# Proteins in extracellular vesicles from a GD3/GD2-negative human U-251MG glioma control line [1-328 of 984]

Extracellular vesicles were collected by ultracentrifugation from the culture medium of a U-251MG human glioma line. The line had been transfected with the neomycin-resistance gene only, so it lacks the GD3 synthase transgene and does not make the disialogangliosides GD3 and GD2. It serves as the ganglioside-negative counterpart to sister lines engineered to express GD3 synthase. The study asks how ganglioside-bearing vesicles act on recipient cells, with a focus on integrins.

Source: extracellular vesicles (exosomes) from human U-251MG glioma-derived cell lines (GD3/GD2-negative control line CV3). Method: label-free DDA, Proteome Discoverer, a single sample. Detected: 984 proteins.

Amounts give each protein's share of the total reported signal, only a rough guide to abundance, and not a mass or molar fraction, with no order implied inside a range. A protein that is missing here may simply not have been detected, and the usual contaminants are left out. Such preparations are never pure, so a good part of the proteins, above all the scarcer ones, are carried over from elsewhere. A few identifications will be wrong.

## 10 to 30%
EDIL3 (EGF-like repeat and discoidin I-like domain-containing protein 3) [O43854]: annotated in: secreted.

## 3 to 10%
ANXA2 (Annexin A2) [P07355]: annotated in: secreted and extracellular space; FN1 (Fibronectin) [P02751]: annotated in: secreted and extracellular space; ITGA3 (Integrin alpha-3) [P26006]: annotated in: cell membrane and cell projection; ITGB1 (Integrin beta-1) [P05556]: annotated in: cell membrane and cell projection; LGALS3BP (Galectin-3-binding protein) [Q08380]: annotated in: secreted and extracellular space; MFGE8 (Lactadherin) [Q08431]: annotated in: membrane and secreted.

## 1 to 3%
ACTB (Actin, cytoplasmic 1) [P60709]: annotated in: cytoplasm and cytoskeleton; ANXA1 (Annexin A1) [P04083]: annotated in: nucleus and cytoplasm; ATP1A1 (Sodium/potassium-transporting ATPase subunit alpha-1) [P05023]: annotated in: cell membrane and basolateral cell membrane; BSG (Basigin) [P35613]: annotated in: melanosome and cell membrane; CD151 (CD151 antigen) [P48509]: annotated in: cell membrane; ENO1 (Alpha-enolase) [P06733]: annotated in: cytoplasm and cell membrane; GNAI2 (Guanine nucleotide-binding protein G(i) subunit alpha-2) [P04899]: annotated in: cytoplasm and cytoskeleton; MSN (Moesin) [P26038]: annotated in: cell membrane and cytoplasm; PTGFRN (Prostaglandin F2 receptor negative regulator) [Q9P2B2]: annotated in: endoplasmic reticulum and Golgi.

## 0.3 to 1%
ADAM10 (Disintegrin and metalloproteinase domain-containing protein 10) [O14672]: annotated in: cell membrane and Golgi; ANXA5 (Annexin A5) [P08758]; ANXA6 (Annexin A6) [P08133]: annotated in: cytoplasm and melanosome; CD44 (CD44 antigen) [P16070]: annotated in: cell membrane and cell projection; CD59 (CD59 glycoprotein) [P13987]: annotated in: cell membrane and secreted; CD9 (CD9 antigen) [P21926]: annotated in: cell membrane and membrane; CFL1 (Cofilin-1) [P23528]: annotated in: nucleus and cytoplasm; CLTC (Clathrin heavy chain 1) [Q00610]: annotated in: cytoplasmic vesicle membrane and membrane; EEF1A1 (Elongation factor 1-alpha 1) [P68104]: annotated in: cytoplasm and nucleus; EHD4 (EH domain-containing protein 4) [Q9H223]: annotated in: early endosome membrane and recycling endosome membrane.
EPHA2 (Ephrin type-A receptor 2) [P29317]: annotated in: cell membrane and cell projection; EZR (Ezrin) [P15311]: annotated in: apical cell membrane and cell projection; GAPDH (Glyceraldehyde-3-phosphate dehydrogenase) [P04406]: annotated in: cytoplasm and cytosol; GNB1 (Guanine nucleotide-binding protein G(I)/G(S)/G(T) subunit beta-1) [P62873]; GNB2 (Guanine nucleotide-binding protein G(I)/G(S)/G(T) subunit beta-2) [P62879]: annotated in: cytoplasm and perinuclear region; HAPLN1 (Hyaluronan and proteoglycan link protein 1) [P10915]: annotated in: secreted and extracellular space; HSPA8 (Heat shock cognate 71 kDa protein) [P11142]: annotated in: cytoplasm and melanosome; HSPG2 (Basement membrane-specific heparan sulfate proteoglycan core protein) [P98160]: annotated in: secreted and extracellular space; IGSF8 (Immunoglobulin superfamily member 8) [Q969P0]: annotated in: cell membrane; ITGA6 (Integrin alpha-6) [P23229]: annotated in: cell membrane.
ITGAV (Integrin alpha-V) [P06756]: annotated in: cell membrane and cell junction; ITGB4 (Integrin beta-4) [P16144]: annotated in: cell membrane and cell junction; LGALS1 (Galectin-1) [P09382]: annotated in: secreted and extracellular space; MARCKS (Myristoylated alanine-rich C-kinase substrate) [P29966]: annotated in: cell membrane and cytoplasm; MVP (Major vault protein) [Q14764]: annotated in: cytoplasm and nucleus; PDCD6IP (Programmed cell death 6-interacting protein) [Q8WUM4]: annotated in: cytoplasm and cytosol; PGK1 (Phosphoglycerate kinase 1) [P00558]: annotated in: cytoplasm and cytosol; PKM (Pyruvate kinase PKM) [P14618]: annotated in: cytoplasm and nucleus; PPIA (Peptidyl-prolyl cis-trans isomerase A) [P62937]: annotated in: cytoplasm and secreted; PRDX1 (Peroxiredoxin-1) [Q06830]: annotated in: cytoplasm and melanosome.
PTK7 (Inactive tyrosine-protein kinase 7) [Q13308]: annotated in: membrane and cell junction; RAC1 (Ras-related C3 botulinum toxin substrate 1) [P63000]: annotated in: cell membrane and melanosome; RAP1B (Ras-related protein Rap-1b) [P61224]: annotated in: cell membrane and cytoplasm; RHOC (Rho-related GTP-binding protein RhoC) [P08134]: annotated in: cell membrane and cleavage furrow; SLC16A1 (Monocarboxylate transporter 1) [P53985]: annotated in: cell membrane and basolateral cell membrane; SLC1A5 (Neutral amino acid transporter B(0)) [Q15758]: annotated in: cell membrane and melanosome; THBS1 (Thrombospondin-1) [P07996]: annotated in: secreted and cell surface; THY1 (Thy-1 membrane glycoprotein) [P04216]: annotated in: cell membrane; TNC (Tenascin) [P24821]: annotated in: secreted and extracellular space; TPI1 (Triosephosphate isomerase) [P60174]: annotated in: cytoplasm.
UBA52 (Ubiquitin-ribosomal protein eL40 fusion protein) [P62987]: annotated in: cytoplasm and nucleus; VCAN (Versican core protein) [P13611]: annotated in: secreted and extracellular space; VCP (Transitional endoplasmic reticulum ATPase) [P55072]: annotated in: cytoplasm and cytosol; YWHAE (14-3-3 protein epsilon) [P62258]: annotated in: nucleus and cytoplasm; YWHAZ (14-3-3 protein zeta/delta) [P63104]: annotated in: cytoplasm and melanosome.

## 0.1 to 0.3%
ACTN4 (Alpha-actinin-4) [O43707]: annotated in: nucleus and cytoplasm; AHNAK (Neuroblast differentiation-associated protein AHNAK) [Q09666]: annotated in: nucleus; ALDOA (Fructose-bisphosphate aldolase A) [P04075]: annotated in: cytoplasm and myofibril; ATP1B1 (Sodium/potassium-transporting ATPase subunit beta-1) [P05026]: annotated in: cell membrane and apical cell membrane; ATP2B1 (Plasma membrane calcium-transporting ATPase 1) [P20020]: annotated in: cell membrane and basolateral cell membrane; ATP2B4 (Plasma membrane calcium-transporting ATPase 4) [P23634]: annotated in: cell membrane and cell projection; BASP1 (Brain acid soluble protein 1) [P80723]: annotated in: cell membrane and cell projection; CALM3 (Calmodulin-3) [P0DP25]: annotated in: cytoplasm and cytoskeleton; CD109 (CD109 antigen) [Q6YHK3]: annotated in: cell membrane; CD70 (CD70 antigen) [P32970]: annotated in: cell membrane; CD81 (CD81 antigen) [P60033]: annotated in: cell membrane and basolateral cell membrane; CDC42 (Cell division control protein 42 homolog) [P60953]: annotated in: cell membrane and cytoplasm; CLIC1 (Chloride intracellular channel protein 1) [O00299]: annotated in: nucleus and cytoplasm; CLIC4 (Chloride intracellular channel protein 4) [Q9Y696]: annotated in: cytoplasm and cytoskeleton; CNP (2',3'-cyclic-nucleotide 3'-phosphodiesterase) [P09543]: annotated in: membrane and melanosome; COL1A1 (Collagen alpha-1(I) chain) [P02452]: annotated in: secreted and extracellular space; COL1A2 (Collagen alpha-2(I) chain) [P08123]: annotated in: secreted and extracellular space; CTNNA1 (Catenin alpha-1) [P35221]: annotated in: cytoplasm and cytoskeleton; CTNNB1 (Catenin beta-1) [P35222]: annotated in: cytoplasm and nucleus; CTNND1 (Catenin delta-1) [O60716]: annotated in: cell junction and adherens junction; DLG1 (Disks large homolog 1) [Q12959]: annotated in: cell membrane and basolateral cell membrane; EEF2 (Elongation factor 2) [P13639]: annotated in: cytoplasm and nucleus; EFEMP1 (EGF-containing fibulin-like extracellular matrix protein 1) [Q12805]: annotated in: secreted and extracellular space; EGFR (Epidermal growth factor receptor) [P00533]: annotated in: cell membrane and endoplasmic reticulum; EHD1 (EH domain-containing protein 1) [Q9H4M9]: annotated in: recycling endosome membrane and early endosome membrane; ENPP1 (Ectonucleotide pyrophosphatase/phosphodiesterase family member 1) [P22413]: annotated in: cell membrane and basolateral cell membrane; FASN (Fatty acid synthase) [P49327]: annotated in: cytoplasm and melanosome; FSCN1 (Fascin) [Q16658]: annotated in: cytoplasm and cytosol; FTL (Ferritin light chain) [P02792]: annotated in: cytoplasmic vesicle and autophagosome; GDI2 (Rab GDP dissociation inhibitor beta) [P50395]: annotated in: cytoplasm and membrane.
GGT1 (Glutathione hydrolase 1 proenzyme) [P19440]: annotated in: cell membrane; GLIPR2 (Golgi-associated plant pathogenesis-related protein 1) [Q9H4G4]: annotated in: Golgi; GNAI3 (Guanine nucleotide-binding protein G(i) subunit alpha-3) [P08754]: annotated in: cytoplasm and cell membrane; GNAS (Guanine nucleotide-binding protein G(s) subunit alpha isoforms XLas) [Q5JWF2]: annotated in: cell membrane and apical cell membrane; GNG12 (Guanine nucleotide-binding protein G(I)/G(S)/G(O) subunit gamma-12) [Q9UBI6]: annotated in: cell membrane; HLA-A (HLA class I histocompatibility antigen, A alpha chain) [P04439]: annotated in: cell membrane and endoplasmic reticulum; HSP90AB1 (Heat shock protein HSP 90-beta) [P08238]: annotated in: cytoplasm and melanosome; INS (Insulin) [P01308]: annotated in: secreted; ITGA2 (Integrin alpha-2) [P17301]: annotated in: membrane; ITGA5 (Integrin alpha-5) [P08648]: annotated in: cell membrane and cell junction; ITGB5 (Integrin beta-5) [P18084]: annotated in: cell membrane; LAMA5 (Laminin subunit alpha-5) [O15230]: annotated in: secreted and extracellular space; LOXL2 (Lysyl oxidase homolog 2) [Q9Y4K0]: annotated in: secreted and extracellular space; MARCKSL1 (MARCKS-related protein) [P49006]: annotated in: cytoplasm and cytoskeleton; MME (Neprilysin) [P08473]: annotated in: cell membrane; MMP14 (Matrix metalloproteinase-14) [P50281]: annotated in: cell membrane and melanosome; MYO1C (Unconventional myosin-Ic) [O00159]: annotated in: cytoplasm and nucleus; MYOF (Myoferlin) [Q9NZM1]: annotated in: cell membrane and nucleus; NIBAN1 (Protein Niban 1) [Q9BZQ8]: annotated in: cytoplasm and membrane; NRAS (GTPase NRas) [P01111]: annotated in: cell membrane and Golgi; NT5E (5'-nucleotidase) [P21589]: annotated in: cell membrane; PFN1 (Profilin-1) [P07737]: annotated in: cytoplasm and cytoskeleton; PGAM1 (Phosphoglycerate mutase 1) [P18669]; PLXNB2 (Plexin-B2) [O15031]: annotated in: cell membrane; PRSS23 (Serine protease 23) [O95084]: annotated in: secreted; PXDN (Peroxidasin homolog) [Q92626]: annotated in: secreted and extracellular space; RAB10 (Ras-related protein Rab-10) [P61026]: annotated in: cytoplasmic vesicle membrane and Golgi; RAB35 (Ras-related protein Rab-35) [Q15286]: annotated in: cell membrane and membrane; RAB7A (Ras-related protein Rab-7a) [P51149]: annotated in: cytoplasmic vesicle and phagosome membrane; RDX (Radixin) [P35241]: annotated in: cell membrane and cytoplasm.
S100A11 (Protein S100-A11) [P31949]: annotated in: cytoplasm and nucleus; S100A6 (Protein S100-A6) [P06703]: annotated in: nucleus and cytoplasm; SDCBP (Syntenin-1) [O00560]: annotated in: cell junction and focal adhesion; SLC3A2 (Amino acid transporter heavy chain SLC3A2) [P08195]: annotated in: apical cell membrane and cell membrane; SLC44A1 (Choline transporter-like protein 1) [Q8WWI5]: annotated in: cell membrane and mitochondrion; SLC44A2 (Choline transporter-like protein 2) [Q8IWA5]: annotated in: cell membrane and mitochondrion; SPARC (SPARC) [P09486]: annotated in: secreted and extracellular space; SSC5D (Soluble scavenger receptor cysteine-rich domain-containing protein SSC5D) [A1L4H1]: annotated in: secreted and cytoplasm; TGFBI (Transforming growth factor-beta-induced protein ig-h3) [Q15582]: annotated in: secreted and extracellular space; TLN1 (Talin-1) [Q9Y490]: annotated in: cell projection and ruffle membrane; TSPAN15 (Tetraspanin-15) [O95858]: annotated in: cell membrane and late endosome membrane; UCHL1 (Ubiquitin carboxyl-terminal hydrolase isozyme L1) [P09936]: annotated in: cytoplasm and endoplasmic reticulum; VCL (Vinculin) [P18206]: annotated in: cell membrane and cell junction; WDR1 (WD repeat-containing protein 1) [O75083]: annotated in: cytoplasm and cytoskeleton; YES1 (Tyrosine-protein kinase Yes) [P07947]: annotated in: cell membrane and cytoplasm.

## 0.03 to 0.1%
ACTA1 (Actin, alpha skeletal muscle) [P68133]: annotated in: cytoplasm and cytoskeleton; ACTR3 (Actin-related protein 3) [P61158]: annotated in: cytoplasm and cytoskeleton; ADGRE5 (Adhesion G protein-coupled receptor E5) [P48960]: annotated in: cell membrane and secreted; AGRN (Agrin) [O00468]: annotated in: secreted and extracellular space; ALDOC (Fructose-bisphosphate aldolase C) [P09972]; ANXA11 (Annexin A11) [P50995]: annotated in: cytoplasm and melanosome; ANXA4 (Annexin A4) [P09525]: annotated in: zymogen granule membrane; ARF3 (ADP-ribosylation factor 3) [P61204]: annotated in: Golgi and cytoplasm; ARHGDIA (Rho GDP-dissociation inhibitor 1) [P52565]: annotated in: cytoplasm; ARPC4 (Actin-related protein 2/3 complex subunit 4) [P59998]: annotated in: cytoplasm and cytoskeleton; ATP1B3 (Sodium/potassium-transporting ATPase subunit beta-3) [P54709]: annotated in: apical cell membrane and basolateral cell membrane; CAPS (Calcyphosin) [Q13938]: annotated in: cytoplasm; CD47 (Leukocyte surface antigen CD47) [Q08722]: annotated in: cell membrane; CD58 (Lymphocyte function-associated antigen 3) [P19256]: annotated in: cell membrane; CD99L2 (CD99 antigen-like protein 2) [Q8TCZ2]: annotated in: cell membrane and cell junction.
CDH13 (Cadherin-13) [P55290]: annotated in: cell membrane and cytoplasm; CLTA (Clathrin light chain A) [P09496]: annotated in: cytoplasmic vesicle membrane and membrane; COL14A1 (Collagen alpha-1(XIV) chain) [Q05707]: annotated in: secreted and extracellular space; COL18A1 (Collagen alpha-1(XVIII) chain) [P39060]: annotated in: secreted and extracellular space; COL6A1 (Collagen alpha-1(VI) chain) [P12109]: annotated in: secreted and extracellular space; COL6A3 (Collagen alpha-3(VI) chain) [P12111]: annotated in: secreted and extracellular space; CPNE3 (Copine-3) [O75131]: annotated in: nucleus and cytoplasm; DCBLD2 (Discoidin, CUB and LCCL domain-containing protein 2) [Q96PD2]: annotated in: membrane; DIP2B (Disco-interacting protein 2 homolog B) [Q9P265]: annotated in: cell projection and dendrite; DNM2 (Dynamin-2) [P50570]: annotated in: cytoplasm and cytoskeleton; EHD2 (EH domain-containing protein 2) [Q9NZN4]: annotated in: cell membrane and membrane; EIF5A (Eukaryotic translation initiation factor 5A-1) [P63241]: annotated in: cytoplasm and nucleus; EPB41L2 (Band 4.1-like protein 2) [O43491]: annotated in: cytoplasm and cytoskeleton; EPHA3 (Ephrin type-A receptor 3) [P29320]: annotated in: cell membrane and secreted; ERBIN (Erbin) [Q96RT1]: annotated in: cell junction and hemidesmosome.
FAM234A (Protein FAM234A) [Q9H0X4]: annotated in: membrane; FARP1 (FERM, ARHGEF and pleckstrin domain-containing protein 1) [Q9Y4F1]: annotated in: cell membrane and synapse; FLNA (Filamin-A) [P21333]: annotated in: cytoplasm and cell cortex; FTH1 (Ferritin heavy chain) [P02794]: annotated in: cytoplasm and lysosome; G6PD (Glucose-6-phosphate 1-dehydrogenase) [P11413]: annotated in: cytoplasm and cytosol; GMPS (GMP synthase [glutamine-hydrolyzing]) [P49915]: annotated in: cytoplasm and cytosol; GNA11 (Guanine nucleotide-binding protein subunit alpha-11) [P29992]: annotated in: cell membrane and cytoplasm; GNA13 (Guanine nucleotide-binding protein subunit alpha-13) [Q14344]: annotated in: cell membrane and melanosome; GNAQ (Guanine nucleotide-binding protein G(q) subunit alpha) [P50148]: annotated in: cell membrane and Golgi; GNB4 (Guanine nucleotide-binding protein subunit beta-4) [Q9HAV0]; GNG10 (Guanine nucleotide-binding protein G(I)/G(S)/G(O) subunit gamma-10) [P50151]: annotated in: cell membrane; GNG5 (Guanine nucleotide-binding protein G(I)/G(S)/G(O) subunit gamma-5) [P63218]: annotated in: cell membrane; GPI (Glucose-6-phosphate isomerase) [P06744]: annotated in: cytoplasm and secreted; GSTP1 (Glutathione S-transferase P) [P09211]: annotated in: cytoplasm and mitochondrion; HLA-C (HLA class I histocompatibility antigen, C alpha chain) [P10321]: annotated in: cell membrane and endoplasmic reticulum.
HSP90AA1 (Heat shock protein HSP 90-alpha) [P07900]: annotated in: nucleus and cytoplasm; HSPA1B (Heat shock 70 kDa protein 1B) [P0DMV9]: annotated in: cytoplasm and cytoskeleton; HSPB1 (Heat shock protein beta-1) [P04792]: annotated in: cytoplasm and nucleus; IGFBP2 (Insulin-like growth factor-binding protein 2) [P18065]: annotated in: secreted; IGFBP7 (Insulin-like growth factor-binding protein 7) [Q16270]: annotated in: secreted; IGSF3 (Immunoglobulin superfamily member 3) [O75054]: annotated in: membrane; ITGA1 (Integrin alpha-1) [P56199]: annotated in: membrane; ITGA7 (Integrin alpha-7) [Q13683]: annotated in: membrane; ITGB3 (Integrin beta-3) [P05106]: annotated in: cell membrane and cell projection; LAMB1 (Laminin subunit beta-1) [P07942]: annotated in: secreted and extracellular space; LAMC1 (Laminin subunit gamma-1) [P11047]: annotated in: secreted and extracellular space; LAMP1 (Lysosome-associated membrane glycoprotein 1) [P11279]: annotated in: lysosome and endosome membrane; LCP1 (Plastin-2) [P13796]: annotated in: cytoplasm and cytoskeleton; LDHB (L-lactate dehydrogenase B chain) [P07195]: annotated in: cytoplasm and mitochondrion; LIN7C (Protein lin-7 homolog C) [Q9NUP9]: annotated in: cell membrane and basolateral cell membrane.
MAP4K4 (Mitogen-activated protein kinase kinase kinase kinase 4) [O95819]: annotated in: cytoplasm; MCAM (Cell surface glycoprotein MUC18) [P43121]: annotated in: membrane; MDH1 (Malate dehydrogenase, cytoplasmic) [P40925]: annotated in: cytoplasm and cytosol; MMP2 (72 kDa type IV collagenase) [P08253]: annotated in: secreted and extracellular space; MOXD1 (DBH-like monooxygenase protein 1) [Q6UVY6]: annotated in: endoplasmic reticulum; MPZL1 (Myelin protein zero-like protein 1) [O95297]: annotated in: membrane; MTHFD1 (C-1-tetrahydrofolate synthase, cytoplasmic) [P11586]: annotated in: cytoplasm; MYL6 (Myosin light polypeptide 6) [P60660]; NAPA (Alpha-soluble NSF attachment protein) [P54920]: annotated in: cell membrane; NCAM1 (Neural cell adhesion molecule 1) [P13591]: annotated in: cell membrane and secreted; NF2 (Merlin) [P35240]: annotated in: cell projection and filopodium membrane; NHERF1 (Na(+)/H(+) exchange regulatory cofactor NHE-RF1) [O14745]: annotated in: cytoplasm and apical cell membrane; NIBAN2 (Protein Niban 2) [Q96TA1]: annotated in: cytoplasm and cytosol; NID1 (Nidogen-1) [P14543]: annotated in: secreted and extracellular space; NME2 (Nucleoside diphosphate kinase B) [P22392]: annotated in: cytoplasm and cell projection.
NPTN (Neuroplastin) [Q9Y639]: annotated in: cell membrane and postsynaptic density; NQO1 (NAD(P)H dehydrogenase [quinone] 1) [P15559]: annotated in: cytoplasm and cytosol; NRP2 (Neuropilin-2) [O60462]: annotated in: membrane and secreted; PACSIN2 (Protein kinase C and casein kinase substrate in neurons protein 2) [Q9UNF0]: annotated in: cytoplasm and cytoskeleton; PAICS (Bifunctional phosphoribosylaminoimidazole carboxylase/phosphoribosylaminoimidazole succinocarboxamide synthetase) [P22234]; PALM (Paralemmin-1) [O75781]: annotated in: cell membrane and cell projection; PALS2 (Protein PALS2) [Q9NZW5]: annotated in: membrane; PARK7 (Parkinson disease protein 7) [Q99497]: annotated in: cell membrane and cytoplasm; PDCD6 (Programmed cell death protein 6) [O75340]: annotated in: endoplasmic reticulum and cytoplasmic vesicle; PEBP1 (Phosphatidylethanolamine-binding protein 1) [P30086]: annotated in: cytoplasm; PGD (6-phosphogluconate dehydrogenase, decarboxylating) [P52209]: annotated in: cytoplasm; PHGDH (D-3-phosphoglycerate dehydrogenase) [O43175]; PLOD1 (Procollagen-lysine,2-oxoglutarate 5-dioxygenase 1) [Q02809]: annotated in: rough endoplasmic reticulum membrane; PLP2 (Proteolipid protein 2) [Q04941]: annotated in: membrane; PRDX2 (Peroxiredoxin-2) [P32119]: annotated in: cytoplasm.
PRDX6 (Peroxiredoxin-6) [P30041]: annotated in: cytoplasm and lysosome; PRKAR2A (cAMP-dependent protein kinase type II-alpha regulatory subunit) [P13861]: annotated in: cytoplasm and cell membrane; PRKDC (DNA-dependent protein kinase catalytic subunit) [P78527]: annotated in: nucleus and nucleolus; PTPRJ (Receptor-type tyrosine-protein phosphatase eta) [Q12913]: annotated in: cell membrane and cell projection; PVR (Poliovirus receptor) [P15151]: annotated in: cell membrane and secreted; RAB11B (Ras-related protein Rab-11B) [Q15907]: annotated in: recycling endosome membrane and cytoplasmic vesicle; RAB14 (Ras-related protein Rab-14) [P61106]: annotated in: recycling endosome and early endosome membrane; RAB1B (Ras-related protein Rab-1B) [Q9H0U4]: annotated in: cytoplasm and membrane; RAB5C (Ras-related protein Rab-5C) [P51148]: annotated in: cell membrane and early endosome membrane; RAB8A (Ras-related protein Rab-8A) [P61006]: annotated in: cell membrane and Golgi; RALA (Ras-related protein Ral-A) [P11233]: annotated in: cell membrane and cleavage furrow; RAN (GTP-binding nuclear protein Ran) [P62826]: annotated in: nucleus and cytoplasm; RAP2B (Ras-related protein Rap-2b) [P61225]: annotated in: recycling endosome membrane; RBBP4 (Histone-binding protein RBBP4) [Q09028]: annotated in: nucleus and chromosome; RFTN1 (Raftlin) [Q14699]: annotated in: cell membrane and cytoplasm.
RHOG (Rho-related GTP-binding protein RhoG) [P84095]: annotated in: cell membrane; RRAS (Ras-related protein R-Ras) [P10301]: annotated in: cell membrane; S100A10 (Protein S100-A10) [P60903]; S100A13 (Protein S100-A13) [Q99584]: annotated in: cytoplasm and secreted; SERINC5 (Serine incorporator 5) [Q86VE9]: annotated in: cell membrane and cytoplasm; SLC16A3 (Monocarboxylate transporter 4) [O15427]: annotated in: cell membrane and basolateral cell membrane; SLC2A1 (Solute carrier family 2, facilitated glucose transporter member 1) [P11166]: annotated in: cell membrane and melanosome; SNAP23 (Synaptosomal-associated protein 23) [O00161]: annotated in: cell membrane and synapse; STK24 (Serine/threonine-protein kinase 24) [Q9Y6E0]: annotated in: cytoplasm and nucleus; STX4 (Syntaxin-4) [Q12846]: annotated in: cell membrane and cell projection; STXBP3 (Syntaxin-binding protein 3) [O00186]: annotated in: cytoplasm and cytosol; TAGLN2 (Transgelin-2) [P37802]; TENM3 (Teneurin-3) [Q9P273]: annotated in: cell membrane and cell projection; TIMP2 (Metalloproteinase inhibitor 2) [P16035]: annotated in: secreted; TKT (Transketolase) [P29401].
TMSB10 (Thymosin beta-10) [P63313]: annotated in: cytoplasm and cytoskeleton; TMSB4X (Thymosin beta-4) [P62328]: annotated in: cytoplasm and cytoskeleton; TPM4 (Tropomyosin alpha-4 chain) [P67936]: annotated in: cytoplasm and cytoskeleton; TTYH3 (Protein tweety homolog 3) [Q9C0H2]: annotated in: cell membrane; TUBB (Tubulin beta chain) [P07437]: annotated in: cytoplasm and cytoskeleton; TXN (Thioredoxin) [P10599]: annotated in: nucleus and cytoplasm; UBA1 (Ubiquitin-like modifier-activating enzyme 1) [P22314]: annotated in: cytoplasm and mitochondrion; VAMP3 (Vesicle-associated membrane protein 3) [Q15836]: annotated in: early endosome membrane and recycling endosome membrane; VIM (Vimentin) [P08670]: annotated in: cytoplasm and cytoskeleton; YKT6 (Synaptobrevin homolog YKT6) [O15498]: annotated in: cytoplasm and cytosol; YWHAB (14-3-3 protein beta/alpha) [P31946]: annotated in: cytoplasm and melanosome; YWHAG (14-3-3 protein gamma) [P61981]: annotated in: cytoplasm and cytosol; YWHAQ (14-3-3 protein theta) [P27348]: annotated in: cytoplasm; ZDHHC5 (Palmitoyltransferase ZDHHC5) [Q9C0B5]: annotated in: cell membrane and synapse.

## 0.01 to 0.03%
ADAM9 (Disintegrin and metalloproteinase domain-containing protein 9) [Q13443]: annotated in: cell membrane and secreted; ALCAM (CD166 antigen) [Q13740]: annotated in: cell membrane and cell projection; ANXA7 (Annexin A7) [P20073]; AP2A1 (AP-2 complex subunit alpha-1) [O95782]: annotated in: cell membrane and membrane; AXL (Tyrosine-protein kinase receptor UFO) [P30530]: annotated in: cell membrane; B2M (Beta-2-microglobulin) [P61769]: annotated in: secreted and cell surface; CAPZA1 (F-actin-capping protein subunit alpha-1) [P52907]: annotated in: cytoplasm and cytoskeleton; CASK (Peripheral plasma membrane protein CASK) [O14936]: annotated in: nucleus and cytoplasm; CCT3 (T-complex protein 1 subunit gamma) [P49368]: annotated in: cytoplasm; CCT8 (T-complex protein 1 subunit theta) [P50990]: annotated in: cytoplasm and cytoskeleton; CD276 (CD276 antigen) [Q5ZPR3]: annotated in: membrane; CEMIP2 (Cell surface hyaluronidase CEMIP2) [Q9UHN6]: annotated in: cell membrane; CHMP6 (Charged multivesicular body protein 6) [Q96FZ7]: annotated in: endomembrane system and endosome membrane; CKB (Creatine kinase B-type) [P12277]: annotated in: cytoplasm and cytosol; COL5A1 (Collagen alpha-1(V) chain) [P20908]: annotated in: secreted and extracellular space; CYFIP1 (Cytoplasmic FMR1-interacting protein 1) [Q7L576]: annotated in: cytoplasm and perinuclear region; CYRIB (CYFIP-related Rac1 interactor B) [Q9NUQ9]: annotated in: membrane and mitochondrion; DDAH2 (Putative hydrolase DDAH2) [O95865]: annotated in: cytoplasm and mitochondrion; EEF1G (Elongation factor 1-gamma) [P26641]; EIF4A1 (Eukaryotic initiation factor 4A-I) [P60842]: annotated in: cytoplasm and perinuclear region; FBLN1 (Fibulin-1) [P23142]: annotated in: secreted and extracellular space.
FERMT2 (Fermitin family homolog 2) [Q96AC1]: annotated in: cytoplasm and cell cortex; GRB2 (Growth factor receptor-bound protein 2) [P62993]: annotated in: nucleus and cytoplasm; HINT1 (Adenosine 5'-monophosphoramidase HINT1) [P49773]: annotated in: cytoplasm and nucleus; IST1 (IST1 homolog) [P53990]: annotated in: cytoplasmic vesicle and cytoplasm; LAMP2 (Lysosome-associated membrane glycoprotein 2) [P13473]: annotated in: lysosome and endosome membrane; MT1X (Metallothionein-1X) [P80297]; NCSTN (Nicastrin) [Q92542]: annotated in: membrane and cytoplasmic vesicle membrane; PACSIN3 (Protein kinase C and casein kinase substrate in neurons protein 3) [Q9UKS6]: annotated in: cytoplasm and cell membrane; PLAU (Urokinase-type plasminogen activator) [P00749]: annotated in: secreted; PLAUR (Urokinase plasminogen activator surface receptor) [Q03405]: annotated in: cell membrane and cell projection; PLSCR3 (Phospholipid scramblase 3) [Q9NRY6]: annotated in: mitochondrion and nucleus; PLXNA1 (Plexin-A1) [Q9UIW2]: annotated in: cell membrane; PPP1CA (Serine/threonine-protein phosphatase PP1-alpha catalytic subunit) [P62136]: annotated in: cytoplasm and nucleus; QSOX1 (Sulfhydryl oxidase 1) [O00391]: annotated in: Golgi and secreted; RAB34 (Ras-related protein Rab-34) [Q9BZG1]: annotated in: cytoplasm and Golgi; RAC2 (Ras-related C3 botulinum toxin substrate 2) [P15153]: annotated in: cytoplasm; RAP1A (Ras-related protein Rap-1A) [P62834]: annotated in: cell membrane and cytoplasm; ROBO1 (Roundabout homolog 1) [Q9Y6N7]: annotated in: cell membrane and cell projection; RP2 (Protein XRP2) [O75695]: annotated in: cell membrane and cell projection; SH3BP4 (SH3 domain-binding protein 4) [Q9P0V3]: annotated in: membrane and clathrin-coated pit; SLC12A2 (Solute carrier family 12 member 2) [P55011]: annotated in: basolateral cell membrane.
SLC6A8 (Sodium- and chloride-dependent creatine transporter 1) [P48029]: annotated in: cell membrane and apical cell membrane; SPN (Leukosialin) [P16150]: annotated in: membrane and cell projection; SRC (Proto-oncogene tyrosine-protein kinase Src) [P12931]: annotated in: cell membrane and mitochondrion; SRGAP2 (SLIT-ROBO Rho GTPase-activating protein 2) [O75044]: annotated in: cell membrane and cell projection; SRI (Sorcin) [P30626]: annotated in: cytoplasm and sarcoplasmic reticulum membrane; STEAP3 (Metalloreductase STEAP3) [Q658P3]: annotated in: endosome membrane; STMN1 (Stathmin) [P16949]: annotated in: cytoplasm and cytoskeleton; TBCA (Tubulin-specific chaperone A) [O75347]: annotated in: cytoplasm and cytoskeleton; TCP1 (T-complex protein 1 subunit alpha) [P17987]: annotated in: cytoplasm and cytosol; TFRC (Transferrin receptor protein 1) [P02786]: annotated in: cell membrane and melanosome; TPBG (Trophoblast glycoprotein) [Q13641]: annotated in: cell membrane; TSG101 (Tumor susceptibility gene 101 protein) [Q99816]: annotated in: cytoplasm and early endosome membrane; TSPAN14 (Tetraspanin-14) [Q8NG11]: annotated in: cell membrane; TSPAN9 (Tetraspanin-9) [O75954]: annotated in: membrane; UBE2M (NEDD8-conjugating enzyme Ubc12) [P61081]; VAT1 (Synaptic vesicle membrane protein VAT-1 homolog) [Q99536]: annotated in: cytoplasm and mitochondrion.

Classic small-vesicle cargo is well represented, led by EDIL3 and lactadherin (MFGE8), with PTGFRN, the tetraspanins CD151 and CD9, and ALIX (PDCD6IP). Integrins are prominent, led by beta-1 and alpha-3 and joined by alpha-6, alpha-V and beta-4, together with matrix proteins such as fibronectin and thrombospondin-1. Values are each protein's share of the total label-free intensity in a single sample, not absolute amounts. The producing cells were grown in medium with fetal calf serum, so some serum-derived material may be carried into the vesicle preparation.